# GRB2-associated-binding protein 1 (Gab1), Mus musculus

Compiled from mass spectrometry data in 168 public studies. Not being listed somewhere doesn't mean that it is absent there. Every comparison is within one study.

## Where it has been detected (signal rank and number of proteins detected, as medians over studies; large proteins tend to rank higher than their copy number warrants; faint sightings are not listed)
E0771 cells | no. 1000 of 6000 (1 study)
MH22a cells | no. 1200 of 6300 (1 study)
peripheral nerve | no. 890 of 2900 (1 study)
sciatic nerve | no. 1500 of 5500 (6 studies, 820 to 1900)
pluripotent stem cells | no. 1900 of 7000 (1 study)
glomeruli | no. 2400 of 9700 (1 study)
forebrain | no. 2200 of 7600 (1 study)
cortical GFP-negative cells | no. 1800 of 4700 (1 study)
podocytes | no. 2600 of 7400 (1 study)
embryonic cerebral cortex | no. 2400 of 6200 (2 studies, 2000 to 2800)
embryonic stem cells | no. 2200 of 5000 (24 studies, middle half 1700 to 2600)
astrocytes | no. 2600 of 6800 (2 studies, 2500 to 2700)
ML-1 cells | no. 2600 of 7000 (1 study)
spinal cord stem cell cultures | no. 2300 of 4900 (1 study)
CGR8 cells | no. 2700 of 6000 (1 study)
neocortex | no. 2600 of 5100 (1 study)
corpus callosum | no. 2400 of 4500 (1 study)
thalamus | no. 3500 of 8800 (1 study)
brain endothelial cells | no. 3000 of 6400 (2 studies, 1900 to 4000)
cardiac outflow tract | no. 3000 of 6200 (1 study)
spinal cord | no. 2300 of 3500 (3 studies, 2200 to 3600)
midbrain | no. 2800 of 5100 (1 study)
cortex | no. 3200 of 6700 (1 study)
lung | no. 3200 of 6500 (12 studies, middle half 2400 to 3900)
embryo head | no. 3500 of 7400 (1 study)
dorsal root ganglion | no. 3600 of 7900 (3 studies, 2700 to 3700)
microglia | no. 3400 of 6700 (4 studies, 2900 to 5700)
blastocyst | no. 2700 of 4300 (2 studies, 2600 to 2800)
right ventricle | no. 2900 of 5000 (2 studies, 2800 to 3100)
spinal cord neural stem cells | no. 3100 of 5400 (1 study)
aorta | no. 3000 of 4800 (1 study)
cerebellum | no. 3600 of 6900 (3 studies, 2100 to 4400)
heart | no. 3300 of 5700 (8 studies, middle half 2000 to 3900)
left ventricle | no. 3000 of 4900 (3 studies, 2800 to 3600)
heart left ventricle | no. 3100 of 5000 (1 study)
brain | no. 3700 of 6800 (16 studies, middle half 3100 to 4400)
lung fibroblasts | no. 3800 of 7100 (1 study)
gonadal adipose tissue | no. 3600 of 6400 (1 study)
gastruloids | no. 3200 of 5000 (1 study)
paw skin | no. 3900 of 6900 (2 studies, 3700 to 4000)
hippocampus | no. 3900 of 6800 (9 studies, middle half 2900 to 4300)
subcutaneous white adipose tissue | no. 3700 of 6100 (3 studies, 3500 to 4200)
kidney glomerulus | no. 4400 of 8800 (1 study)
peritoneal macrophages | no. 3900 of 6800 (1 study)
liver sinusoidal endothelial cells | no. 3800 of 6500 (1 study)
thoracic aorta | no. 4200 of 7900 (1 study)
hepatoma cells | no. 4400 of 8600 (1 study)
ovary | no. 4200 of 7900 (1 study)
liver | no. 4000 of 7000 (9 studies, middle half 3400 to 5300)
striatum | no. 3900 of 6500 (5 studies, 1500 to 4600)
cerebral cortex | no. 4000 of 6800 (5 studies, 3200 to 4900)
large intestine | no. 4200 of 7300 (1 study)
left atrium | no. 3600 of 5500 (1 study)
right atrium | no. 3700 of 5500 (1 study)
embryonic fibroblasts | no. 4300 of 7300 (4 studies, 3100 to 4700)
retina | no. 4100 of 6500 (4 studies, 2400 to 5000)
kidney | no. 4000 of 6300 (4 studies, 3300 to 5800)
intestine | no. 4500 of 7800 (2 studies, 4000 to 5000)
neural retina | no. 4100 of 6200 (2 studies, 3300 to 4800)
somites | no. 4500 of 7500 (1 study)
skeletal muscle | no. 4600 of 7500 (2 studies, 4400 to 4800)
colon | no. 5200 of 9400 (2 studies, 4300 to 6100)
diaphragm | no. 4200 of 6100 (1 study)
stomach | no. 4700 of 7700 (3 studies, 4200 to 5700)
anterior presomitic mesoderm | no. 4700 of 7500 (1 study)
CD8+ T cells | no. 4700 of 7700 (1 study)
hypothalamus | no. 4600 of 7100 (3 studies, 3300 to 4800)
testis | no. 5300 of 9600 (2 studies, 5100 to 5600)
fibroblasts | no. 4900 of 7900 (1 study)
posterior presomitic mesoderm | no. 4700 of 7400 (1 study)
B16-F10 cells | no. 4800 of 7400 (1 study)
subcutaneous adipose tissue | no. 5300 of 8700 (1 study)
spleen | no. 5400 of 8500 (4 studies, 4900 to 5700)
visceral adipose tissue | no. 5500 of 8700 (1 study)

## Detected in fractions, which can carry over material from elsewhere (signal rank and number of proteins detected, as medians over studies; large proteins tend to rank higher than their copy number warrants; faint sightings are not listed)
E0771 LM2 cells, plasma membrane | no. 480 of 3300 (1 study)

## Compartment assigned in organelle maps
plasma membrane | E14TG2a cells

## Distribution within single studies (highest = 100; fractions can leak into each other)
microglia 100, cultured microglia 12
brain 100, kidney 53, liver 45
sciatic nerve 100, dorsal root ganglion 51, dorsal spinal cord 43, paw skin 25
fractions of neural stem cells: cytosol 100, whole 66, nucleus 25

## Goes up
24 h of epiblast-like cell induction vs untreated — mouse embryonic stem cells (E14TG2a) differentiated towards epiblast-like cells — 1.9× (n=4)
epiblast-like stem cells (72 h) vs 2iL ground state — mouse E14Tg2a embryonic stem cells — 1.5× (n=3)
2iL to serum/LIF for 1 day vs 2iL — mouse E14Tg2a embryonic stem cells — 2× (n=3)
epiblast-like cells (48 h differentiation) vs naive embryonic stem cells, both wild type — epiblast-like cells differentiated for 48 h from mouse J1 embryonic stem cells vs naive mouse J1 embryonic stem cells cultured in 2i/LIF — 1.9× (n=3)
high-fat diet-induced obesity vs chow-fed control — inguinal white adipose tissue of adult male C57BL/6J mice — 3.6× (n=5)
Slc6a6 (TauT) knockout vs wild type — Lin-negative leukemia stem cells sorted from spleens of leukemic mice — 3× (n=5)
osmotic stress (sucrose 450 mosm/L, 24 h) vs control medium, both Bpgm knockdown — mouse embryonic fibroblast (MEF) cells — 2.4× (n=5)
Mettl9 knockout vs wild type — neural stem cells differentiated in culture from mouse E14 embryonic stem cells — 3.1× (n=3)

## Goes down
mTOR inhibitor (2 days) vs normal E4.5 — single pre-implantation mouse embryos — 1.8× (n=5)
GATA-2 -77 enhancer mutant vs wild type — FACS-sorted blood progenitor cells from mice — 1.7× (n=3)
Pex2 knockout vs control — brainstem of 10-day-old mice — 1.9× (n=5)
120 h vs 0 h — mouse embryonic stem cell-derived gastruloids — 1.6× (n=3)
96 h vs 0 h — mouse embryonic stem cell-derived gastruloids — 1.8× (n=3)
bleomycin-induced fibrosis at day 28 vs healthy day 0 — lung tissue of mice — 1.6× (n=4)
APP NL-G-F knock-in vs wild type, 6 months old — CD11b-positive microglia isolated from cerebrum of mice — 1.6× (n=3)
APP NL-G-F knock-in vs wild type, 12 months old — CD11b-positive microglia isolated from cerebrum of mice — 3.1× (n=3)
24 h 2D culture of primary hepatocytes vs whole liver — primary hepatocytes isolated from liver of adult male C57BL/6NTac mice and 2D-cultured vs liver of adult male C57BL/6NTac mice — 2.6× (n=8)
4 weeks vs 1 week of age — spleen of C57BL/6J mice — 1.8× (n=10)

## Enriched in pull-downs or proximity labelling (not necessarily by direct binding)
astrocyte TurboID pull-down vs tdTomato control pull-down, both LPS-injected — streptavidin pull-downs of biotinylated proteins from cortex of adult mice with astrocyte-specific AAV expression — quantified only in TurboID LPS (n=3)
anti-DDX41 pull-down from wild-type vs IgG control pull-down — anti-DDX41 or IgG immunoprecipitates from mouse retina — quantified only in WT DDX41 IP (n=4)

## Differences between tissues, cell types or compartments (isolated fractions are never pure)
isolated brain endothelial cells vs full brain tissue — Mus musculus — 2.9× higher (n=4)
kidney vs brain — Mus musculus — 1.9× lower (n=2)
liver vs brain — Mus musculus — 2.2× lower (n=2)
lung vs liver, ZT7 — Mus musculus nuclear extract — 7.6× higher (n=3)
nucleus vs whole cell input — mouse neural stem cells — 2.7× lower (n=4)
nucleus vs cytosol — mouse neural stem cells — 4.2× lower (n=4)

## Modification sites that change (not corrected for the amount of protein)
S251 phosphorylation (Q9QYY0): 5 min of epiblast-like cell induction vs untreated — mouse embryonic stem cells (E14TG2a) differentiated towards epiblast-like cells — 8.6× higher (n=4)
S251 phosphorylation (Q9QYY0): 1 h of epiblast-like cell induction vs untreated — mouse embryonic stem cells (E14TG2a) differentiated towards epiblast-like cells — 5.3× higher (n=4)
S251 phosphorylation (Q9QYY0): 4OHT induction of cRAF-ErT2 (2 h) vs non-induced, both with DMSO — Erk1-knockout, Erk2-null mouse embryonic stem cells expressing analogue-sensitive Erk2 Q103A and inducible cRAF-ErT2 — 2× higher (n=3)
S251 phosphorylation (Q9QYY0): 1-NM-PP1 vs DMSO pretreatment, both with 4OHT induction — Erk1-knockout, Erk2-null mouse embryonic stem cells expressing analogue-sensitive Erk2 Q103A and inducible cRAF-ErT2 — 1.6× lower (n=3)
S266 phosphorylation (Q9QYY0): insulin (100 nM, 10 min) vs no insulin, in control cells — mouse 3T3-L1 adipocytes differentiated in culture — 4.3× higher (n=6)
S266 phosphorylation (Q9QYY0): insulin (100 nM, 10 min) vs no insulin, in dexamethasone-treated cells — mouse 3T3-L1 adipocytes differentiated in culture — 2.2× higher (n=4)
S266 phosphorylation (Q9QYY0): insulin (100 nM, 10 min) vs no insulin, in MPQ-treated cells — mouse 3T3-L1 adipocytes differentiated in culture — 4.4× higher (n=4)
S266 phosphorylation (Q9QYY0): insulin (100 nM, 10 min) vs no insulin, in antimycin A-treated cells — mouse 3T3-L1 adipocytes differentiated in culture — 1.6× higher (n=4); this study has 2 more such comparisons
S266 phosphorylation (Q9QYY0): 1 h of epiblast-like cell induction vs untreated — mouse embryonic stem cells (E14TG2a) differentiated towards epiblast-like cells — 5.7× higher (n=4)
S266 phosphorylation (Q9QYY0): 450 mOsm/l medium vs 350 mOsm/l control, both at 37 °C — quiescent primary lung fibroblasts from mice, grown to confluence in culture — 1.8× higher (n=2)
S276 phosphorylation (Q9QYY0): pilocarpine-induced status epilepticus vs mock treatment, both 24 h after, diazepam given to both — hippocampus of adult male C57BL/6N mice — 1.4× higher (n=4)
S390 phosphorylation (UID4417): 1 Gy X-rays vs unirradiated, 0.5 h after irradiation — mouse IB10 embryonic stem cells — 1.5× higher (n=6)
S402 phosphorylation (Q9QYY0): etoposide (0.5 µM, 4 h) vs untreated — mouse embryonic stem cells grown in SILAC medium — 1.8× higher (n=2)
S420 phosphorylation (Q9QYY0): insulin stimulation vs no insulin, both untreated — 3T3-L1 adipocytes differentiated in culture from fibroblasts — 6.5× higher (n=4)
S420 phosphorylation (Q9QYY0): insulin (100 nM, 10 min) vs no insulin, in control cells — mouse 3T3-L1 adipocytes differentiated in culture — 7.9× higher (n=6)
S420 phosphorylation (Q9QYY0): insulin (100 nM, 10 min) vs no insulin, in dexamethasone-treated cells — mouse 3T3-L1 adipocytes differentiated in culture — 5.5× higher (n=4)
S420 phosphorylation (Q9QYY0): insulin (100 nM, 10 min) vs no insulin, in TNF-treated cells — mouse 3T3-L1 adipocytes differentiated in culture — 5.3× higher (n=4)
S420 phosphorylation (Q9QYY0): insulin (100 nM, 10 min) vs no insulin, in MPQ-treated cells — mouse 3T3-L1 adipocytes differentiated in culture — 8.6× higher (n=4)
S420 phosphorylation (Q9QYY0): insulin (100 nM, 10 min) vs no insulin, in antimycin A-treated cells — mouse 3T3-L1 adipocytes differentiated in culture — 4.3× higher (n=4)
S552 phosphorylation (Q9QYY0): HBSS starvation (1 h) vs fed DMEM, in ULK1-re-expressing cells — ULK1/ULK2 double knockout mouse embryonic fibroblasts — 3.6× lower (n=5)
S552 phosphorylation (Q9QYY0): pilocarpine-induced status epilepticus vs mock treatment, both 4 h after, diazepam given to both — hippocampus of adult male C57BL/6N mice — 1.6× higher (n=4)
S651 phosphorylation (Q9QYY0): 4OHT induction of cRAF-ErT2 (2 h) vs non-induced, both with DMSO — Erk1-knockout, Erk2-null mouse embryonic stem cells expressing analogue-sensitive Erk2 Q103A and inducible cRAF-ErT2 — 1.8× higher (n=3)
S652 phosphorylation (Q9QYY0): 4OHT induction of cRAF-ErT2 (2 h) vs non-induced, both with DMSO — Erk1-knockout, Erk2-null mouse embryonic stem cells expressing analogue-sensitive Erk2 Q103A and inducible cRAF-ErT2 — 1.9× higher (n=3)
S652 phosphorylation (Q9QYY0): 1-NM-PP1 vs DMSO pretreatment, both with 4OHT induction — Erk1-knockout, Erk2-null mouse embryonic stem cells expressing analogue-sensitive Erk2 Q103A and inducible cRAF-ErT2 — 1.9× lower (n=3)
T388 phosphorylation (UID57807): 1 Gy X-rays vs unirradiated, 5 min after irradiation — mouse IB10 embryonic stem cells — 2.7× lower (n=6)
T391 phosphorylation (Q9QYY0): 4OHT induction of cRAF-ErT2 (2 h) vs non-induced, both with DMSO — Erk1-knockout, Erk2-null mouse embryonic stem cells expressing analogue-sensitive Erk2 Q103A and inducible cRAF-ErT2 — 1.5× higher (n=3)
T504 phosphorylation (Q9QYY0): chronic insulin vs untreated, both insulin-stimulated — mouse 3T3-L1 adipocytes differentiated in culture — 1.6× lower (n=4)
T504 phosphorylation (Q9QYY0): dexamethasone vs untreated, both insulin-stimulated — mouse 3T3-L1 adipocytes differentiated in culture — 1.7× lower (n=4)
T504 phosphorylation (Q9QYY0): dexamethasone vs untreated, both unstimulated — mouse 3T3-L1 adipocytes differentiated in culture — 1.9× lower (n=4)
Y259 phosphotyrosine (Q9QYY0): Fgfr2 lacking exon 18 vs full-length Fgfr2 — mouse NMuMG mammary epithelial cells stably expressing the indicated construct — 1.8× lower (n=3)
Y407 phosphotyrosine (Q9QYY0): Fgfr2 lacking exon 18 vs full-length Fgfr2 — mouse NMuMG mammary epithelial cells stably expressing the indicated construct — 6.4× lower (n=3)
Y448 phosphorylation (Q9QYY0): insulin (100 nM, 10 min) vs no insulin, in antimycin A-treated cells — mouse 3T3-L1 adipocytes differentiated in culture — 3.8× higher (n=4)
Y660 phosphorylation (Q9QYY0): insulin (100 nM, 10 min) vs no insulin, in control cells — mouse 3T3-L1 adipocytes differentiated in culture — quantified only in control insulin (n=6)
Y660 phosphorylation (Q9QYY0): insulin (100 nM, 10 min) vs no insulin, in dexamethasone-treated cells — mouse 3T3-L1 adipocytes differentiated in culture — quantified only in dex insulin (n=4)
Y660 phosphorylation (Q9QYY0): insulin (100 nM, 10 min) vs no insulin, in MPQ-treated cells — mouse 3T3-L1 adipocytes differentiated in culture — quantified only in MPQ insulin (n=4)
Y660 phosphorylation (Q9QYY0): chronic insulin vs untreated, both insulin-stimulated — mouse 3T3-L1 adipocytes differentiated in culture — 3.9× lower (n=4); this study has 2 more such comparisons
Y660 phosphorylation (Q9QYY0): 4OHT induction of cRAF-ErT2 (2 h) vs non-induced, both with DMSO — Erk1-knockout, Erk2-null mouse embryonic stem cells expressing analogue-sensitive Erk2 Q103A and inducible cRAF-ErT2 — 2.6× higher (n=3)
Y660 phosphotyrosine (Q9QYY0): Fgfr2 lacking exon 18 vs full-length Fgfr2 — mouse NMuMG mammary epithelial cells stably expressing the indicated construct — 1.8× lower (n=3)